Rattus norvegicus Gpc3, Glypican-3

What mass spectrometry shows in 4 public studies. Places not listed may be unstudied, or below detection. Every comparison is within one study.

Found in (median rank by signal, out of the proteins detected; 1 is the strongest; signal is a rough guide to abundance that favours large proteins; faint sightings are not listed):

  urine	rank 770 of 1900 (1 study)
  heart primordium	rank 2500 of 7200 (1 study)
  primitive heart tube	rank 2700 of 7100 (1 study)
  neurointermediate lobe of pituitary	rank 5300 of 7800 (1 study)

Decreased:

  6 h after oleic acid vs before treatment, in lung tissue of rats: 1.9-fold (n=3)